## Proteins captured by the PQQ2 photo-affinity probe in living Pseudomonas putida KT2440, compared with native PQQ

Pyrroloquinoline quinone (PQQ) is a redox cofactor that P. putida makes itself and uses in periplasmic alcohol and sugar dehydrogenases. PQQ2 is a PQQ analogue carrying a diazirine photo-cross-linker on its C4/C5 quinone oxygens and an alkyne handle. Living cells were incubated with the probe, UV-irradiated to cross-link bound proteins, lysed, clicked to biotin azide and enriched on streptavidin. Cells given native PQQ, which has no handle, were processed the same way as the background control.

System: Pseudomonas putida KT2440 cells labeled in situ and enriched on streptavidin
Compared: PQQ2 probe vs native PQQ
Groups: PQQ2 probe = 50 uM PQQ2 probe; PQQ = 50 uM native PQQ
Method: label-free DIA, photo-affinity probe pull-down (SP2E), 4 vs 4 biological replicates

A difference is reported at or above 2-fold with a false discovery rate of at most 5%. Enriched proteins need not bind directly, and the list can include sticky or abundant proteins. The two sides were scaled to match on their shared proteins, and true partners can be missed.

Of 3282 proteins tested, 37 were enriched.

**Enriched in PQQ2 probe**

| Gene | Accession | Protein name | Fold | Replicates agreeing |
| --- | --- | --- | --- | --- |
| PP_2304 | Q88KI6 | Peptidyl-prolyl cis-trans isomerase D | 8.1-fold | 4/4 |
| PP_3869 | Q88G57 | Phage sheath protein | 5.9-fold | 4/4 |
| htpG | Q88FB9 | Chaperone protein HtpG | 4.9-fold | 4/4 |
| tig | Q88KJ1 | Trigger factor | 4-fold | 4/4 |
| PP_4637 | Q88E31 | 5-methyltetrahydropteroyltriglutamate-homocysteine S-methyltransferase family protein | 3.7-fold | 4/4 |
| PP_1663 | Q88MB1 | Dehydrogenase | 3.5-fold | 4/4 |
| PP_3856 | Q88G69 | LamG domain-containing protein | 3.5-fold | 4/4 |
| PP_4849 | Q88DH6 | DnaK protein | 3.2-fold | 4/4 |
| PP_1543 | Q88MM8 | Phage protein | 3.2-fold | 4/4 |
| recN | Q88DU0 | DNA repair protein RecN | 3-fold | 4/4 |
| PP_3857 | Q88G68 | Sialate O-acetylesterase domain-containing protein | 3-fold | 4/4 |
| serB | Q88DB8 | Phosphoserine phosphatase | 3-fold | 4/4 |
| PP_1555 | Q88ML6 | Phage integrase | 2.5-fold | 4/4 |
| PP_1789 | Q88LY7 | Hydrolase, haloacid dehalogenase-like family | 2.4-fold | 4/4 |
| PP_3106 | Q88I93 | Gp5/Type VI secretion system Vgr protein OB-fold domain-containing protein | 2.4-fold | 4/4 |
| mscMB | Q88ED2 | Mechanosensitive channel of miniconductance | 2.4-fold | 4/4 |
| pvdA | Q88GC8 | L-ornithine 5-monooxygenase | 2.3-fold | 4/4 |
| PP_3983 | Q88FU8 | Uncharacterized protein | 2.3-fold | 4/4 |
| PP_1545 | Q88MM6 | Uncharacterized protein | 2.1-fold | 4/4 |
| xpt | Q88CB6 | Xanthine phosphoribosyltransferase | 2.1-fold | 4/4 |
| PP_1538 | Q88MN3 | Phage-related protein | 2.1-fold | 4/4 |
| pilJ | Q88D39 | Protein PilJ | 2-fold | 4/4 |
| fliF | Q88ET4 | Flagellar M-ring protein | 2-fold | 4/4 |

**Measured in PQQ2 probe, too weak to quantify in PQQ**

| Symbol | Accession | Description | Replicates detected |
| --- | --- | --- | --- |
| PP_3854 | Q88G71 | Lysozyme | 4/4 |
| PP_3143 | Q88I58 | Transcriptional regulator, LysR family | 4/4 |
| PP_0136 | Q88RJ3 | Inhibitor of vertebrate lysozyme | 4/4 |
| PP_1565 | Q88MK6 | Phage portal protein, HK97 family | 4/4 |
| fliG | Q88ET5 | Flagellar motor switch protein FliG | 4/4 |
| PP_1554 | Q88ML7 | VRR-NUC domain-containing protein | 4/4 |
| flgL | Q88ES3 | Flagellar hook-associated protein FlgL | 4/4 |
| PP_1581 | Q88MJ0 | BNR domain protein | 4/4 |
| PP_3889 | Q88G37 | Phage integrase | 4/4 |
| PP_5611 | A0A140FWG3 | Transcriptional regulator | 4/4 |
| PP_1887 | Q88LP2 | YD repeat-containing protein | 4/4 |
| PP_1033 | Q88P20 | Sulfatase domain protein | 4/4 |
| spuA | Q88KW0 | Glutamine amidotransferase | 4/4 |
| PP_3894 | Q88G32 | Phage replication protein O | 4/4 |

Chaperones and folding catalysts stand out among the enriched proteins: the periplasmic prolyl isomerase PpiD (PP_2304), HtpG, trigger factor and DnaK. Many prophage-encoded proteins (sheath, integrase, portal) and several flagellar components are also captured.